A1bg (Alpha-1B-glycoprotein), Mus musculus

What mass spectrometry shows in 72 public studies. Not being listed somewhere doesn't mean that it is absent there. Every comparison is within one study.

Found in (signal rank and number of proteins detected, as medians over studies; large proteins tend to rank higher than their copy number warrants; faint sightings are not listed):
- afferent mesenteric lymph	no. 18 of 330 (1 study)
- efferent mesenteric lymph	no. 23 of 350 (1 study)
- amniotic fluid	no. 33 of 530 (1 study)
- blood plasma	no. 60 of 430 (10 studies, middle half 40 to 79)
- cerebrospinal fluid	no. 160 of 1500 (4 studies, 49 to 470)
- seminal vesicle	no. 140 of 560 (1 study)
- saliva	no. 300 of 2700 (1 study)
- blood plasma (Mus musculus with Candida albicans)	no. 150 of 450 (1 study)
- aorta	no. 500 of 4200 (2 studies, 240 to 770)
- bronchoalveolar lavage fluid	no. 380 of 1900 (2 studies, 120 to 640)
- blood serum	no. 190 of 430 (2 studies, 170 to 220)
- posterior presomitic mesoderm	no. 1000 of 7400 (1 study)
- ascites	no. 500 of 1500 (2 studies, 430 to 560)
- forepaw	no. 580 of 1800 (1 study)
- urine	no. 530 of 1300 (2 studies, 120 to 950)
- ovary	no. 1200 of 5900 (1 study)
- tendon	no. 980 of 3600 (1 study)
- ileum	no. 670 of 1600 (1 study)
- back skin dermis	no. 760 of 1900 (1 study)
- sciatic nerve	no. 1400 of 6700 (2 studies, 1400 to 1500)
- colon (Mus musculus with Citrobacter rodentium)	no. 1400 of 4700 (1 study)
- lung tumor	no. 1500 of 5000 (2 studies, 680 to 2300)
- anterior presomitic mesoderm	no. 1900 of 7500 (1 study)
- spinal cord	no. 1300 of 3400 (2 studies, 710 to 1900)
- ear dermis	no. 1000 of 2000 (1 study)
- somites	no. 2100 of 7500 (1 study)
- tibialis anterior muscle	no. 1200 of 2000 (1 study)
- oocytes	no. 1700 of 3800 (2 studies, 1300 to 2100)
- left ventricle	no. 1800 of 3700 (2 studies, 380 to 3200)
- colon	no. 1900 of 3300 (2 studies, 1800 to 1900)
- soleus muscle	no. 2300 of 4200 (1 study)
- skeletal muscle	no. 2400 of 4600 (1 study)
- muscle-tendon junction	no. 2300 of 3400 (1 study)
- stomach	no. 3700 of 7700 (1 study)
- spleen	no. 3300 of 6100 (3 studies, 2000 to 5000)
- kidney	no. 3400 of 6000 (3 studies, 2300 to 4000)
- intestine	no. 4000 of 7800 (2 studies, 3200 to 4800)
- dorsal root ganglion	no. 4800 of 8800 (2 studies, 4500 to 5000)

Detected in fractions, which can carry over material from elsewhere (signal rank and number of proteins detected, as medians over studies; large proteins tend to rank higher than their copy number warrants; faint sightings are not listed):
- blood serum, glycoprotein enrichment	no. 32 of 600 (1 study)
- placenta, extracellular vesicles	no. 55 of 1200 (1 study)
- blood plasma, extracellular vesicles	no. 75 of 670 (1 study)
- heart left ventricle, soluble fraction	no. 690 of 5500 (1 study)
- tail tendon, soluble fraction	no. 670 of 2600 (1 study)
- lung, nuclear extract	no. 1300 of 7400 (1 study)
- kidney, nuclear extract	no. 1300 of 7200 (1 study)

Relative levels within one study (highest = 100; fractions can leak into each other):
- sciatic nerve 100, dorsal root ganglion 23, paw skin 12

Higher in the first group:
- adenine-induced chronic kidney disease vs control diet, both vehicle-treated [blood serum of adult male C57BL/6JCrl mice]: quantified only in CKD vehicle (n=5)
- 18 months vs 3 months of age, A30P transgenic [cerebrospinal fluid of mice]: 4x (n=6)
- old (20 months) vs young (3 months) [left atrium of male C57BL/6J mice]: 33x (n=5)
- old (20 months) vs young (3 months) [left ventricle of male C57BL/6J mice]: 38x (n=5)
- 14-week-old vs 4-week-old females [paw skin (dermis and epidermis) of C57BL/6J mice]: 7.9x (n=4)
- old (20 months) vs young (3 months) [right atrium of male C57BL/6J mice]: 43x (n=5)
- old (20 months) vs young (3 months) [right ventricle of male C57BL/6J mice]: 41x (n=5)
- corneal abrasion (18 h) vs basal, in Pax6+/+ mice [tears of adult female mice]: quantified only in Female WT abraded (n=5)
- corneal abrasion (18 h) vs basal, in Pax6+/- mutant mice [tears of adult female mice]: 35x (n=5)
- human aromatase overexpression (AROM+) vs wild type [testis of 11-month-old male mice]: quantified only in AROM+ (n=3)
- old (20 months) vs young (3 months) [ventricular septum of male C57BL/6J mice]: 36x (n=5)

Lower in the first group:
- day 17 vs day 11 [amniotic fluid of mouse fetuses]: 3.8x (n=3)
- Candida albicans infection vs naive, in wild-type mice [blood plasma of C57BL/6J wild-type mice]: 3.9x (n=6)
- yeast infection (72 h) vs naive, in wild-type mice [blood plasma of 8-week-old C57BL/6J wild-type mice]: 3.9x (n=6)
- 5 days after Trypanosoma brucei brucei infection vs before infection, in haptoglobin-knockout mice [blood plasma of haptoglobin-knockout mice]: 5.5x (n=4)
- 12 days after Trypanosoma brucei brucei infection vs before infection, in control Black mice [blood plasma of C57BL/6 (Black) mice]: 19x (n=3)
- wild-type Citrobacter rodentium infection vs uninfected [intestinal epithelial cells isolated from the colon of mice]: 4.4x (n=2)
- hepatocyte Tsc1 knockout vs wild type [livers of adult female mice after 24 h fasting]: 3x (n=4)
- hepatocyte Tsc1 knockout with RagA GTP vs wild type [livers of adult female mice after 24 h fasting]: 4.2x (n=4)
- old (24 months) vs young (3 months) [whole lung of C57BL/6 mice]: quantified only in young (n=4)
- Ndufs4 knockout vs non-targeting control [allograft tumors of mouse melanoma cells grown in C57BL/6 mice]: 1.4x (n=4)
- 4F mini-oocytes (day 21) vs in vivo fully grown oocytes [oocyte-like cells (mini-oocytes) induced in culture from mouse embryonic stem cells vs fully grown oocytes collected from ovaries of mice]: quantified only in In vivo oocytes (n=3)
- 8F mini-oocytes (day 21) vs in vivo fully grown oocytes [oocyte-like cells (mini-oocytes) induced in culture from mouse embryonic stem cells vs fully grown oocytes collected from ovaries of mice]: quantified only in In vivo oocytes (n=3)

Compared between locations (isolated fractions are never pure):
- kidney vs liver, ZT4 [Mus musculus nuclear extract]: 4.3x higher (n=3)
- kidney vs liver, ZT7 [Mus musculus nuclear extract]: quantified only in Liver ZT7 (n=3)
- lung vs liver [Mus musculus membranes]: 3.1x higher (n=3)
- lung vs liver, ZT7 [Mus musculus nuclear extract]: 9x higher (n=3)
- lung vs liver, ZT10 [Mus musculus nuclear extract]: 2.5x higher (n=3)
- tendon vs central muscle [soleus muscle of mice, dissected into parts]: 4.9x higher (n=4)
- tendon vs muscle-tendon junction [soleus muscle of mice, dissected into parts]: 5.9x higher (n=4)

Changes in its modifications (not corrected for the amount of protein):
- Y162 phosphotyrosine (Q19LI2): Fgfr2 lacking exon 18 vs full-length Fgfr2 [mouse NMuMG mammary epithelial cells stably expressing the indicated construct]: 2.3x higher (n=3)